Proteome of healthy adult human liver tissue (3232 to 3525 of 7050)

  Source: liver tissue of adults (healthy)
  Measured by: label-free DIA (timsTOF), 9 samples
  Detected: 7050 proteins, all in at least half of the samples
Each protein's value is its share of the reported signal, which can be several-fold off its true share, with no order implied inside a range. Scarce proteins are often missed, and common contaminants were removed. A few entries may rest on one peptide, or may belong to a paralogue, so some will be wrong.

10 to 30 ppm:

| gene name | protein name |
| --- | --- |
| ABCA8 | ABC-type organic anion transporter ABCA8 |
| ABCB7 | Iron-sulfur clusters transporter ABCB7, mitochondrial |
| ABCF3 | ATP-binding cassette sub-family F member 3 |
| ABI1 | Abl interactor 1 |
| ABRAXAS2 | BRISC complex subunit Abraxas 2 |
| ACOT4 | Peroxisomal succinyl-coenzyme A thioesterase |
| ACTL6A | Actin-like protein 6A |
| ACTR1B | Beta-centractin |
| ADAM10 | Disintegrin and metalloproteinase domain-containing protein 10 |
| AKR1B1 | Aldo-keto reductase family 1 member B1 |
| AKR1B10 | Aldo-keto reductase family 1 member B10 |
| ALDH16A1 | Aldehyde dehydrogenase family 16 member A1 |
| ALG3 | Dol-P-Man:Man(5)GlcNAc(2)-PP-Dol alpha-1,3-mannosyltransferase |
| AMDHD2 | N-acetylglucosamine-6-phosphate deacetylase |
| ANGPTL6 | Angiopoietin-related protein 6 |
| ANXA9 | Annexin A9 |
| APBB1IP | Amyloid beta A4 precursor protein-binding family B member 1-interacting protein |
| APOF | Apolipoprotein F |
| ARAP1 | Arf-GAP with Rho-GAP domain, ANK repeat and PH domain-containing protein 1 |
| ARFGEF2 | Brefeldin A-inhibited guanine nucleotide-exchange protein 2 |
| ARHGAP35 | Rho GTPase-activating protein 35 |
| ARL1 | ADP-ribosylation factor-like protein 1 |
| ARL2BP | ADP-ribosylation factor-like protein 2-binding protein |
| ARMC6 | Armadillo repeat-containing protein 6 |
| ARMCX3 | Armadillo repeat-containing X-linked protein 3 |
| ARRB1 | Beta-arrestin-1 |
| ARRB2 | Beta-arrestin-2 |
| ART4 | Ecto-ADP-ribosyltransferase 4 |
| ASPN | Asporin |
| AUH | Methylglutaconyl-CoA hydratase, mitochondrial |
| BABAM2 | BRISC and BRCA1-A complex member 2 |
| BAD | Bcl2-associated agonist of cell death |
| BAK1 | Bcl-2 homologous antagonist/killer |
| BCL2L11 | Bcl-2-like protein 11 |
| BPI | Bactericidal permeability-increasing protein |
| BRMS1 | Breast cancer metastasis-suppressor 1 |
| BROX | BRO1 domain-containing protein BROX |
| BUD31 | Protein BUD31 homolog |
| C7 | Complement component C7 |
| CAPN5 | Calpain-5 |
| CARD19 | Caspase recruitment domain-containing protein 19 |
| CARMIL1 | F-actin-uncapping protein LRRC16A |
| CASP1 | Caspase-1 |
| CBFB | Core-binding factor subunit beta |
| CBX5 | Chromobox protein homolog 5 |
| CCDC51 | Mitochondrial potassium channel |
| CD8B2/CD8B | T-cell surface glycoprotein CD8 beta-2 chain |
| CDK11A | Cyclin-dependent kinase 11A |
| CDK6 | Cyclin-dependent kinase 6 |
| CDS2 | Phosphatidate cytidylyltransferase 2 |
| CEACAM1 | Cell adhesion molecule CEACAM1 |
| CEBPB | CCAAT/enhancer-binding protein beta |
| CHMP2A | Charged multivesicular body protein 2a |
| CIAO2B | Cytosolic iron-sulfur assembly component 2B |
| CIDEB | Lipid transferase CIDEB |
| CNOT1 | CCR4-NOT transcription complex subunit 1 |
| CNOT7 | CCR4-NOT transcription complex subunit 7 |
| CNST | Consortin |
| COIL | Coilin |
| COL12A1 | Collagen alpha-1(XII) chain |
| COL5A1 | Collagen alpha-1(V) chain |
| COL5A3 | Collagen alpha-3(V) chain |
| COMMD8 | COMM domain-containing protein 8 |
| CPN2 | Carboxypeptidase N subunit 2 |
| CPTP | Ceramide-1-phosphate transfer protein |
| CSNK1A1 | Casein kinase I isoform alpha |
| CUTC | Copper homeostasis protein cutC homolog |
| CYP20A1 | Cytochrome P450 20A1 |
| CYP39A1 | 24-hydroxycholesterol 7-alpha-hydroxylase |
| DCPS | m7GpppX diphosphatase |
| DDX42 | ATP-dependent RNA helicase DDX42 |
| DDX60 | Probable ATP-dependent RNA helicase DDX60 |
| DGAT1 | Diacylglycerol O-acyltransferase 1 |
| DNAJB12 | DnaJ homolog subfamily B member 12 |
| DOCK5 | Dedicator of cytokinesis protein 5 |
| DPY30 | Protein dpy-30 homolog |
| DYNC1LI2 | Cytoplasmic dynein 1 light intermediate chain 2 |
| DYNLL1 | Dynein light chain 1, cytoplasmic |
| ECSIT | Evolutionarily conserved signaling intermediate in Toll pathway, mitochondrial |
| EIF4A3 | Eukaryotic initiation factor 4A-III |
| ELMOD2 | ELMO domain-containing protein 2 |
| EMC10 | ER membrane protein complex subunit 10 |
| EMC2 | ER membrane protein complex subunit 2 |
| EMG1 | Ribosomal RNA small subunit methyltransferase NEP1 |
| ENG | Endoglin |
| EPB42 | Protein 4.2 |
| EPHA2 | Ephrin type-A receptor 2 |
| ERBIN | Erbin |
| ESAM | Endothelial cell-selective adhesion molecule |
| EXOC7 | Exocyst complex component 7 |
| EXOSC5 | Exosome complex component RRP46 |
| FAM135A | Protein FAM135A |
| FAM50A | Protein FAM50A |
| FBN1 | Fibrillin-1 |
| FBXO7 | F-box only protein 7 |
| FDX2 | Ferredoxin-2, mitochondrial |
| FNBP1 | Formin-binding protein 1 |
| FNBP1L | Formin-binding protein 1-like |
| FNTA | Protein farnesyltransferase/geranylgeranyltransferase type-1 subunit alpha |
| FOXP1 | Forkhead box protein P1 |
| FRK | Tyrosine-protein kinase FRK |
| FYCO1 | FYVE and coiled-coil domain-containing protein 1 |
| GABARAPL1 | Gamma-aminobutyric acid receptor-associated protein-like 1 |
| GADD45GIP1 | Large ribosomal subunit protein mL64 |
| GBA3 | Cytosolic beta-glucosidase |
| GFAP | Glial fibrillary acidic protein |
| GMFG | Glia maturation factor gamma |
| GOLPH3L | Golgi phosphoprotein 3-like |
| GPNMB | Transmembrane glycoprotein NMB |
| GPX2 | Glutathione peroxidase 2 |
| GPX3 | Glutathione peroxidase 3 |
| GRK2 | Beta-adrenergic receptor kinase 1 |
| GTPBP4 | GTP-binding protein 4 |
| H0YIV9 | Glutamyl-tRNA(Gln) amidotransferase subunit C, mitochondrial |
| HINT3 | Adenosine 5'-monophosphoramidase HINT3 |
| HPCAL1 | Hippocalcin-like protein 1 |
| IFI30 | Gamma-interferon-inducible lysosomal thiol reductase |
| IGFBP7 | Insulin-like growth factor-binding protein 7 |
| IGKV3D-15 | Immunoglobulin kappa variable 3D-15 |
| IGKV6D-21 | Immunoglobulin kappa variable 6D-21 |
| IPO8 | Importin-8 |
| IRS1 | Insulin receptor substrate 1 |
| ITGAM | Integrin alpha-M |
| ITGB3 | Integrin beta-3 |
| ITPA | Inosine triphosphate pyrophosphatase |
| KDSR | 3-ketodihydrosphingosine reductase |
| KLC1 | Kinesin light chain 1 |
| KPNA1 | Importin subunit alpha-5 |
| LAMTOR2 | Ragulator complex protein LAMTOR2 |
| LGALS9 | Galectin-9 |
| LIMS1 | LIM and senescent cell antigen-like-containing domain protein 1 |
| LMBRD1 | Lysosomal cobalamin transport escort protein LMBD1 |
| LSM1 | U6 snRNA-associated Sm-like protein LSm1 |
| LSM14B | Protein LSM14 homolog B |
| LSP1 | Lymphocyte-specific protein 1 |
| LYRM1 | LYR motif-containing protein 1 |
| MACO1 | Macoilin |
| MAFK | Transcription factor MafK |
| MAN2A1 | Alpha-mannosidase 2 |
| MAP1LC3A | Microtubule-associated protein 1 light chain 3 alpha |
| MAPK3 | Mitogen-activated protein kinase 3 |
| MAPRE1 | Microtubule-associated protein RP/EB family member 1 |
| MAPRE2 | Microtubule-associated protein RP/EB family member 2 |
| MARCHF5 | E3 ubiquitin-protein ligase MARCHF5 |
| METAP1 | Methionine aminopeptidase 1 |
| MINDY1 | Ubiquitin carboxyl-terminal hydrolase MINDY-1 |
| MOCOS | Molybdenum cofactor sulfurase |
| MON2 | Protein MON2 homolog |
| MRI1 | Methylthioribose-1-phosphate isomerase |
| MRPL1 | Large ribosomal subunit protein uL1m |
| MRRF | Ribosome-recycling factor, mitochondrial |
| MSI2 | RNA-binding protein Musashi homolog 2 |
| MT-ND4 | NADH-ubiquinone oxidoreductase chain 4 |
| MT-ND5 | NADH-ubiquinone oxidoreductase chain 5 |
| MYBBP1A | Myb-binding protein 1A |
| MYCT1 | Myc target protein 1 |
| MYL12B | Myosin regulatory light chain 12B |
| MYO1G | Unconventional myosin-Ig |
| NAP1L5 | Nucleosome assembly protein 1-like 5 |
| NCDN | Neurochondrin |
| NDUFAF4 | NADH dehydrogenase [ubiquinone] 1 alpha subcomplex assembly factor 4 |
| NECTIN2 | Nectin-2 |
| NFIC | Nuclear factor 1 C-type |
| NLE1 | Notchless protein homolog 1 |
| NOP56 | Nucleolar protein 56 |
| NRDC | Nardilysin |
| NTMT1 | N-terminal Xaa-Pro-Lys N-methyltransferase 1 |
| NUDT7 | Peroxisomal coenzyme A diphosphatase NUDT7 |
| NUMB | Protein numb homolog |
| NUP107 | Nuclear pore complex protein Nup107 |
| NUP58 | Nucleoporin p58/p45 |
| NUP93 | Nuclear pore complex protein Nup93 |
| NUP98 | Nuclear pore complex protein Nup98-Nup96 |
| OARD1 | ADP-ribose glycohydrolase OARD1 |
| OXA1L | Mitochondrial inner membrane protein OXA1L |
| P2RX7 | P2X purinoceptor 7 |
| P3H1 | Prolyl 3-hydroxylase 1 |
| PALS2 | Protein PALS2 |
| PCBD2 | Pterin-4-alpha-carbinolamine dehydratase 2 |
| PCDH1 | Protocadherin-1 |
| PCYOX1L | Prenylcysteine oxidase 1-like |
| PDK3 | [Pyruvate dehydrogenase (acetyl-transferring)] kinase isozyme 3, mitochondrial |
| PEX1 | Peroxisomal ATPase PEX1 |
| PEX11A | Peroxisomal membrane protein 11A |
| PEX16 | Peroxisomal membrane protein PEX16 |
| PFDN4 | Prefoldin subunit 4 |
| PGP | Glycerol-3-phosphate phosphatase |
| PGPEP1 | Pyroglutamyl-peptidase 1 |
| PLIN2 | Perilipin-2 |
| PLOD1 | Procollagen-lysine,2-oxoglutarate 5-dioxygenase 1 |
| PODN | Podocan |
| POLR1A | DNA-directed RNA polymerase I subunit RPA1 |
| POLR2C | DNA-directed RNA polymerase II subunit RPB3 |
| POLR2I | DNA-directed RNA polymerase II subunit RPB9 |
| PPAT | Amidophosphoribosyltransferase |
| PPIL3 | Peptidyl-prolyl cis-trans isomerase-like 3 |
| PPM1G | Protein phosphatase 1G |
| PPP5C | Serine/threonine-protein phosphatase 5 |
| PRAF2 | PRA1 family protein 2 |
| PRG4 | Proteoglycan 4 |
| PRKRA | Interferon-inducible double-stranded RNA-dependent protein kinase activator A |
| PROC | Vitamin K-dependent protein C |
| PRPF19 | Pre-mRNA-processing factor 19 |
| PRPF3 | U4/U6 small nuclear ribonucleoprotein Prp3 |
| PRPF31 | U4/U6 small nuclear ribonucleoprotein Prp31 |
| PRUNE1 | Exopolyphosphatase PRUNE1 |
| PSMD10 | 26S proteasome non-ATPase regulatory subunit 10 |
| PSMD14 | 26S proteasome non-ATPase regulatory subunit 14 |
| PSMG2 | Proteasome assembly chaperone 2 |
| PSPH | Phosphoserine phosphatase |
| PTDSS1 | Phosphatidylserine synthase 1 |
| PTPRF | Receptor-type tyrosine-protein phosphatase F |
| RAB30 | Ras-related protein Rab-30 |
| RAB33B | Ras-related protein Rab-33B |
| RABEP1 | Rab GTPase-binding effector protein 1 |
| RAF1 | RAF proto-oncogene serine/threonine-protein kinase |
| RANBP10 | Ran-binding protein 10 |
| RANBP2 | E3 SUMO-protein ligase RanBP2 |
| RBM12 | RNA-binding protein 12 |
| RBM3 | RNA-binding protein 3 |
| RBM42 | RNA-binding protein 42 |
| REPS1 | RalBP1-associated Eps domain-containing protein 1 |
| RHAG | Ammonium transporter Rh type A |
| RHOG | Rho-related GTP-binding protein RhoG |
| RNF170 | E3 ubiquitin-protein ligase RNF170 |
| RTF1 | RNA polymerase-associated protein RTF1 homolog |
| SAE1 | SUMO-activating enzyme subunit 1 |
| SCFD2 | Sec1 family domain-containing protein 2 |
| SCGN | Secretagogin |
| SDC2 | Syndecan-2 |
| SEC24B | Protein transport protein Sec24B |
| SELENOT | Thioredoxin reductase-like selenoprotein T |
| SEPTIN10 | Septin-10 |
| SERPINA7 | Thyroxine-binding globulin |
| SHANK2 | SH3 and multiple ankyrin repeat domains protein 2 |
| SLC22A3 | Solute carrier family 22 member 3 |
| SLC25A18 | Mitochondrial glutamate carrier 2 |
| SLC29A1 | Equilibrative nucleoside transporter 1 |
| SLC30A7 | Zinc transporter 7 |
| SLC43A1 | Large neutral amino acids transporter small subunit 3 |
| SLC67A1 | Solute carrier family 67 member A1 |
| SMAP1 | Stromal membrane-associated protein 1 |
| SNCA | Alpha-synuclein |
| SNRPD1 | Small nuclear ribonucleoprotein Sm D1 |
| SNX17 | Sorting nexin-17 |
| SNX27 | Sorting nexin-27 |
| SPEN | Msx2-interacting protein |
| SPG21 | Maspardin |
| SPG7 | Mitochondrial inner membrane m-AAA protease component paraplegin |
| SQLE | Squalene monooxygenase |
| SRA1 | Steroid receptor RNA activator 1 |
| STX16 | Syntaxin-16 |
| STX8 | Syntaxin-8 |
| SWAP70 | Switch-associated protein 70 |
| SYNPO | Synaptopodin |
| TAPBP | Tapasin |
| TBC1D2B | TBC1 domain family member 2B |
| TBC1D9B | TBC1 domain family member 9B |
| TBRG4 | FAST kinase domain-containing protein 4 |
| TCAF1 | TRPM8 channel-associated factor 1 |
| TDO2 | Tryptophan 2,3-dioxygenase |
| TEX264 | Testis-expressed protein 264 |
| THOC3 | THO complex subunit 3 |
| THUMPD1 | THUMP domain-containing protein 1 |
| THY1 | Thy-1 membrane glycoprotein |
| TMBIM1 | Protein lifeguard 3 |
| TMEM245 | Transmembrane protein 245 |
| TMEM41A | Transmembrane protein 41A |
| TNPO3 | Transportin-3 |
| TOR1A | Torsin-1A |
| TRAPPC2L | Trafficking protein particle complex subunit 2-like protein |
| TSG101 | Tumor susceptibility gene 101 protein |
| TTC1 | Tetratricopeptide repeat protein 1 |
| UBA3 | NEDD8-activating enzyme E1 catalytic subunit |
| UBE2A | Ubiquitin-conjugating enzyme E2 A |
| UBE2L6 | Ubiquitin/ISG15-conjugating enzyme E2 L6 |
| UBE2Q2 | Ubiquitin-conjugating enzyme E2 Q2 |
| UBE2Z | Ubiquitin-conjugating enzyme E2 Z |
| USP10 | Ubiquitin carboxyl-terminal hydrolase 10 |
| USP24 | Ubiquitin carboxyl-terminal hydrolase 24 |
| UTP15 | U3 small nucleolar RNA-associated protein 15 homolog |
| VIPAS39 | Spermatogenesis-defective protein 39 homolog |
| VPS16 | Vacuolar protein sorting-associated protein 16 homolog |
| VPS26A | Vacuolar protein sorting-associated protein 26A |
| VPS36 | Vacuolar protein-sorting-associated protein 36 |
| VPS45 | Vacuolar protein sorting-associated protein 45 |
| WASF2 | Actin-binding protein WASF2 |
| WNK1 | Serine/threonine-protein kinase WNK1 |
| XRCC1 | DNA repair protein XRCC1 |
| YAP1 | Transcriptional coactivator YAP1 |
| ZBTB7A | Zinc finger and BTB domain-containing protein 7A |
| ZBTB8OS |  |
| ZNF638 | Zinc finger protein 638 |
| ZRANB2 | Zinc finger Ran-binding domain-containing protein 2 |